# FYB1 (FYN-binding protein 1), Homo sapiens

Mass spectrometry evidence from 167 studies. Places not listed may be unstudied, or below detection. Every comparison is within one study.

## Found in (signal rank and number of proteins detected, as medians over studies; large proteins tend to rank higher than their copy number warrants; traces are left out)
platelets  rank 180 of 3100 (7 studies, 100 to 430)
CD4+CCR6+ T cells  rank 290 of 5000 (1 study)
peripheral blood mononuclear cells  rank 330 of 6100 (4 studies, 160 to 630)
naive T cells  rank 360 of 5400 (1 study)
conventional CD4+ T cells  rank 310 of 3000 (1 study)
memory T cells  rank 440 of 5500 (1 study)
blood platelets  rank 270 of 1900 (3 studies, 140 to 280)
CD3+ T cells  rank 380 of 3100 (1 study)
regulatory T cells  rank 410 of 3100 (1 study)
blood serum  rank 290 of 1300 (1 study)
spleen  rank 530 of 3200 (1 study)
umbilical cord blood  rank 460 of 2200 (1 study)
CD8+ T cells  rank 480 of 2100 (3 studies, 380 to 900)
vertebra bone marrow  rank 830 of 5400 (1 study)
CD8+ T cell clones  rank 670 of 2800 (1 study)
CD4+ T cells  rank 930 of 5200 (4 studies, 240 to 4400)
HPB-ALL cells  rank 740 of 3200 (1 study)
thymus  rank 730 of 3100 (1 study)
intermediate monocytes  rank 930 of 4100 (1 study)
macrophages  rank 950 of 3900 (1 study)
neutrophils  rank 850 of 3100 (4 studies, 750 to 1300)
CD8+ CAR-T cells  rank 1300 of 6400 (1 study)
LOUCY cells  rank 950 of 3600 (1 study)
KARPAS-45 cells  rank 940 of 3400 (1 study)
low-density neutrophils  rank 950 of 3200 (1 study)
Jurkat cells  rank 1300 of 5600 (19 studies, middle half 910 to 1700)
MOLT-4 cells  rank 1300 of 5600 (2 studies, 1000 to 1500)
T cells  rank 1100 of 3700 (7 studies, 360 to 1900)
activated CD4+ T cells  rank 1100 of 3400 (1 study)
induced regulatory T cells  rank 1100 of 3500 (1 study)
blood neutrophils  rank 1200 of 3800 (9 studies, middle half 800 to 1400)
monocytes  rank 1000 of 3000 (3 studies, 840 to 1200)
pleura  rank 1600 of 5500 (1 study)
SUP-T1 cells  rank 1100 of 2700 (2 studies, 960 to 1200)
tonsil  rank 1500 of 5000 (1 study)
pelvis bone marrow  rank 1700 of 5500 (1 study)
ALL-SIL cells  rank 1300 of 3300 (1 study)
iPSC-derived microglia  rank 1900 of 6700 (2 studies, 1000 to 2700)
monocyte-derived macrophages  rank 1700 of 5700 (5 studies, 1100 to 2900)
PL-21 cells  rank 1800 of 5700 (1 study)
P12-ICHIKAWA cells  rank 1400 of 3300 (1 study)
melanoma  rank 2100 of 7300 (1 study)
AML blasts  rank 2200 of 5800 (2 studies, 2100 to 2300)
T-ALL cells  rank 1300 of 2100 (1 study)
CD34+ hematopoietic stem/progenitor cells  rank 2400 of 7000 (1 study)
microglia  rank 2500 of 7200 (1 study)
peripheral blood AML blasts  rank 2200 of 5500 (1 study)
B cells  rank 1300 of 2000 (1 study)
mesenchymal stem cells  rank 2600 of 7500 (1 study)
sputum  rank 1600 of 2600 (1 study)
U937 cells  rank 2400 of 5800 (5 studies, 1800 to 3300)
bone marrow plasma cells  rank 2400 of 5900 (1 study)
bronchoalveolar lavage fluid  rank 1800 of 3300 (2 studies, 750 to 2900)
monocyte-derived dendritic cells  rank 1500 of 2100 (1 study)
HEL cells  rank 2400 of 5500 (1 study)
peripheral blood leukemia cells  rank 2500 of 5600 (3 studies, 2500 to 2600)
circulating osteoprogenitor cells  rank 1800 of 2900 (1 study)
breast tumor  rank 2900 of 6700 (1 study)
leukemic stem/progenitor cells  rank 3100 of 7800 (1 study)
ME-1 cells  rank 2700 of 5800 (1 study)
BeWo b30 cells  rank 2100 of 3400 (1 study)
pancreatic tumor  rank 3300 of 8200 (2 studies, 3000 to 3600)
NB4 cells  rank 2300 of 3800 (1 study)
U1 cells (Homo sapiens with Human immunodeficiency virus 1)  rank 3100 of 6400 (1 study)
pelvis  rank 2800 of 5400 (1 study)
colon  rank 2700 of 4800 (3 studies, 2100 to 4000)
head and neck squamous cell carcinoma tumor  rank 3800 of 9200 (1 study)
vertebra  rank 3100 of 5700 (1 study)
K562 cells  rank 3500 of 7200 (6 studies, 2100 to 4200)
THP-1 cells  rank 3100 of 5300 (2 studies, 1900 to 4200)
AML cells  rank 3300 of 6000 (1 study)
lung  rank 4200 of 9800 (2 studies, 3700 to 4800)
OCI-AML5 cells  rank 3300 of 5900 (1 study)
MV4-11 cells  rank 3900 of 8400 (2 studies, 3300 to 4600)
lung tumor  rank 3500 of 6600 (3 studies, 2900 to 4200)
metastatic pancreatic ductal adenocarcinoma tumor  rank 3700 of 7000 (1 study)
CD4+ CAR-T cells  rank 3300 of 5100 (1 study)
HEL92.1.7 cells  rank 3500 of 5800 (1 study)
PLB-985 cells  rank 3500 of 5900 (1 study)
THP-1 macrophages (Homo sapiens with Vaccinia virus)  rank 3900 of 7200 (1 study)
iPSC-derived macrophages  rank 3500 of 5300 (3 studies, 2300 to 4500)
mobilized peripheral blood CD34+ cells  rank 4400 of 8300 (1 study)
THP-1 macrophages  rank 3800 of 6300 (2 studies, 3700 to 3900)
SKM-1 cells  rank 3900 of 6000 (1 study)
ovarian tumor  rank 4800 of 8900 (1 study)
TEX cells  rank 4300 of 6800 (1 study)
colorectal tumor  rank 5300 of 10000 (1 study)
OCI-AML3 cells  rank 4200 of 6000 (1 study)
liver metastasis  rank 4700 of 7000 (1 study)
lymphoma cell lines  rank 5600 of 9100 (1 study)
HaCaT cells  rank 5600 of 9000 (2 studies, 5500 to 5600)
cardiac endothelial cells  rank 5700 of 8400 (1 study)

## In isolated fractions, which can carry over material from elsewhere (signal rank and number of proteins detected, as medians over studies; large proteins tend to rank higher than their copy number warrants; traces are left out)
blood serum, peptide fraction  rank 41 of 140 (1 study)
platelets, extracellular vesicles  rank 180 of 810 (1 study)
Jurkat cells, extracellular vesicles  rank 460 of 4600 (1 study)
platelets, secretome  rank 310 of 1900 (1 study)
neutrophils, cytosol  rank 410 of 1500 (1 study)

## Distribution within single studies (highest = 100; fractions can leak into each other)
haematopoietic and lymphoid cancer cell lines 100, thyroid cancer cells 25, urinary tract cancer cells 22, upper aerodigestive tract cancer cell lines 22, down to prostate cancer cell lines 8
HCC70 cells 100, HCC1937 cells 34, BT-549 cells 12, HCC1954 cells 10, down to LCC2 cells 8
Kupffer cells 100
PL-21 cells 100, ME-1 cells 53, MM1 cells 51, U-937 cells 34, down to UT-7 cells 3
COG-LL-317 cells 100, TALL-104 cells 49, HPB-ALL cells 49, Jurkat cells 49, down to COG-LL-394h cells 2
Jurkat cells 100, CAL-33 cells 3, SK-N-AS cells 2, HEK293T cells 1
vertebra 100, pelvis 97, skull 31
Jurkat cells 100, K562 cells 5, SK-MEL-2 cells 1
Jurkat cells 100, RKO cells 1, GAMG cells 1
fractions of neural stem cells: nucleus 100, whole 55, cytosol 31
K562 cells 100, NOMO-1 cells 81, MOLM-16 cells 24

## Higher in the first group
blood plasma fractions of elderly patients after depletion of abundant proteins | activated platelet-rich plasma vs platelet-poor plasma | 11x (n=32)
colon mucosa from surgical resections of humans | inflamed Crohn's disease vs non-IBD control | 1.8x (n=8)
CD34-positive hematopoietic stem cells from mobilized peripheral blood of healthy donors, expanded in vitro | 14 days on 2D polystyrene vs day 0 | 3.3x (n=4)
CD34-positive hematopoietic stem cells from mobilized peripheral blood of healthy donors, expanded in vitro | 14 days on 3D PDMS scaffolds vs day 0 | 3.1x (n=4)
human HL-60 acute myeloid leukemia cells | venetoclax-azacitidine resistant subline vs parental | 2.1x (n=4)
liver tissue of adults | autoimmune hepatitis vs metabolic dysfunction-associated steatotic liver disease | 1.8x (n=15)
laser-microdissected cells from FFPE lymph node tissue of a patient with composite lymphoma | classical Hodgkin lymphoma cells vs germinal centre B cells | 2.1x (n=4, technical repeats)
laser-microdissected cells from FFPE lymph node tissue of a patient with composite lymphoma | classical Hodgkin lymphoma cells vs small lymphocytic lymphoma cells | 2.8x (n=4, technical repeats)
primary human monocyte-derived macrophages differentiated in vitro from blood CD14+ monocytes | M2c (M-CSF, then IL-10) vs M1 (GM-CSF, then LPS and IFN-γ) | 3.1x (n=4)
monocyte-derived myeloid cells from healthy human blood donors | CAF-induced MDSC vs immature dendritic cells | 6.4x (n=3)
human NCI-H1944 lung adenocarcinoma cells | IFN-γ (24 h) vs no IFN-γ, both with negative control siRNA | 1.6x (n=3)
human NCI-H1944 lung adenocarcinoma cells | IFN-γ (48 h) vs no IFN-γ, both with negative control siRNA | 1.6x (n=3)
human NCI-H1944 lung adenocarcinoma cells | IFN-γ (24 h) vs no IFN-γ, both with PTP4A1 siRNA | 1.9x (n=3)
human NCI-H1944 lung adenocarcinoma cells | IFN-γ (48 h) vs no IFN-γ, both with PTP4A1 siRNA | 1.7x (n=3)
bioprinted 3D vascularized placenta barrier tissue models made from primary human trophoblasts and stroma cells | late-stage vs early-stage model | quantified only in Late primary (n=3)
in vitro differentiated human SGBS adipocytes | rosiglitazone vs DMSO (8 days) | 5.6x (n=3)
in vitro differentiated human SGBS adipocytes | 10 µM TBBPS vs DMSO (8 days) | 2.4x (n=4)
in vitro differentiated human SGBS adipocytes | 10 µM TCBPS vs DMSO (8 days) | 2.2x (n=4)
sonicate fluid from arthroplasty components removed at revision surgery from people | periprosthetic joint infection vs non-infectious arthroplasty failure | 1.8x (n=24)
PMA-differentiated human THP-1 macrophages vs human THP-1 cells | PMA-differentiated M0 macrophages vs undifferentiated THP-1 monocytes | 2.9x (n=3)
PMA-differentiated human THP-1 macrophages | M1-like polarization (IFN-gamma + LPS) vs M0 macrophages | 2.8x (n=3)
human thymus tissue | type B3 thymoma vs type A thymoma | quantified only in thymoma B3 (n=5)
tissue-engineered human veins | reconditioning with whole blood vs decellularized | 3.3x (n=15)

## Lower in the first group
adrenal gland tissue from children | adrenocortical tumour vs normal adrenal tissue | 1.6x (n=32)
large extracellular vesicles isolated from blood plasma of healthy adults | 7 days storage vs immediate processing, citrate tube | 5x (n=3)
human K562 chronic myeloid leukemia cells and their imatinib-resistant derivative ImR | imatinib-resistant ImR vs parental K562, both drug-free | 3.3x (n=4)
human macrophages cultured on type I collagen | M2a vs M1 polarization, both in 2D culture | 2.8x (n=2)
in vitro differentiated human SGBS adipocytes | 10 µM TBBPA vs DMSO (8 days) | quantified only in DMSO 8 days (n=4)
in vitro stimulated primary human T cells | chronic vs acute stimulation at day 6 | 6.1x (n=3)
in vitro stimulated primary human T cells | chronic vs acute stimulation at day 8 | 7.1x (n=3)

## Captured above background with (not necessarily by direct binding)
streptavidin pull-downs from human NB4 promyelocytic leukemia cells differentiated with ATRA for 7 days | BirA-KINDLIN3 vs wild type, both with biotin | quantified only in BirA-KINDLIN3 + biotin (n=3)

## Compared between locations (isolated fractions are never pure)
FACS-sorted T cell populations from peripheral blood of healthy adult volunteers | MAIT cells vs non-MAIT CD3+ T cells | 2.9x lower (n=3)
FACS-sorted T cell populations from peripheral blood of healthy adult volunteers | MAIT cells vs non-MAIT CD8+ T cells | 3.2x lower (n=3)
Homo sapiens | CD8+ T cells vs B cells | 1.8x higher (n=4)
Homo sapiens | monocytes vs CD8+ T cells | 3.1x lower (n=4)
human neural stem cells | nucleus vs whole cell input | 1.8x higher (n=4)
human neural stem cells | nucleus vs cytosol | 3.2x higher (n=4)
Homo sapiens | skull vs pelvis | 3.1x lower (n=15)
Homo sapiens | skull vs vertebra | 3.2x lower (n=15)
Homo sapiens | whole adipose tissue vs stromal vascular fraction | 3.5x lower (n=7)

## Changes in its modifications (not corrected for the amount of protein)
S184 phosphorylation (O15117): human HaCaT cells | 10% serum (10 min) vs untreated | 4.5x lower (n=4)
S209 phosphorylation (O15117): human HaCaT cells | 10% serum (10 min) vs untreated | 2.1x higher (n=4)
S225 phosphorylation (O15117): human Jurkat T cells | activation for 6 h vs unstimulated | 1.6x lower (n=3)
S235 phosphorylation (O15117): human Jurkat T cells | activation for 6 h vs unstimulated | 3.1x lower (n=3)
S235 phosphorylation (O15117): human Jurkat T cells | activation for 18 h vs unstimulated | 3.4x lower (n=3)
S245 phosphorylation (O15117): washed blood platelets from healthy adult volunteers | CRP-XL (10 µg/ml, 5 min) vs resting | 2.2x higher (n=5)
S28 phosphorylation (O15117): washed blood platelets from healthy adult volunteers | CRP-XL (10 µg/ml, 5 min) vs resting | 2.5x higher (n=5)
S457 phosphorylation (O15117): washed blood platelets from healthy adult volunteers | CRP-XL (10 µg/ml, 5 min) vs resting | 1.5x lower (n=5)
S46 phosphorylation (O15117): washed blood platelets from healthy adult volunteers | CRP-XL (10 µg/ml, 5 min) vs resting | 1.4x higher (n=5)
S46 phosphorylation (O15117): human HaCaT cells | 10% serum (10 min) vs untreated | 3.5x lower (n=4)
S573 phosphorylation (O15117): human skin-derived mast cells cultured from skin | SCF (8 min) vs untreated | 2.7x lower (n=3)
S573 phosphorylation (O15117): human skin-derived mast cells cultured from skin | SCF (30 min) vs untreated | 3.1x lower (n=3)
S573 phosphorylation (O15117): human skin-derived mast cells cultured from foreskin tissue | SCF (8 min) vs untreated | 2.7x lower (n=3)
S573 phosphorylation (O15117): human skin-derived mast cells cultured from foreskin tissue | SCF (30 min) vs untreated | 3.1x lower (n=3)
S734 phosphorylation (O15117): washed blood platelets from healthy adult volunteers | CRP-XL (10 µg/ml, 5 min) vs resting | 1.4x higher (n=5)
Y571 phosphotyrosine (O15117): washed blood platelets from healthy adult volunteers | CRP-XL (10 µg/ml, 5 min) vs resting | 1.9x lower (n=5)
Y571 phosphorylation (O15117): human K562 chronic myeloid leukemia cells and their imatinib-resistant derivative ImR | imatinib-resistant ImR vs parental K562, both drug-free | 18x lower (n=4)